Polar metabolites identified in Komagataella phaffii yeast cells by HILIC LC-MS/MS (positive mode)

Komagataella phaffii, formerly known as Pichia pastoris, is a methylotrophic yeast widely used to produce recombinant proteins. Polar small molecules from the cultured cells were separated on a hydrophilic-interaction (amide) column and fragmented in positive ion mode, and compounds were named by matching their fragment spectra to reference libraries.

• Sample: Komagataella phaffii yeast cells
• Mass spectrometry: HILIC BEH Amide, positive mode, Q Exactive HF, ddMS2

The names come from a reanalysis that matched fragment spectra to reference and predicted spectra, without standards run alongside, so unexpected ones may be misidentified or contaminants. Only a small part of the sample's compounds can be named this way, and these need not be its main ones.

• AMP
• Arginine
• Argininosuccinic acid
• Aspartic acid
• Citrulline
• Glu-Gly
• Glutamic acid
• Glutamine
• Glycerophosphocholine
• Histidinol
• Methionine
• Methionine sulfoxide
• N-Monomethylarginine
• Pantothenic acid
• Phenylalanine
• Phosphocholine
• S-Adenosylhomocysteine
• Spermidine

Several identifications belong to the arginine biosynthesis route, including glutamate, citrulline and argininosuccinate along with arginine itself, and histidinol is an intermediate of histidine synthesis. The polyamine spermidine, S-adenosylhomocysteine from the methylation cycle, and the choline-headgroup compounds phosphocholine and glycerophosphocholine also appear. Library matching covers only compounds with reference spectra, so many major yeast metabolites are expected to be missing.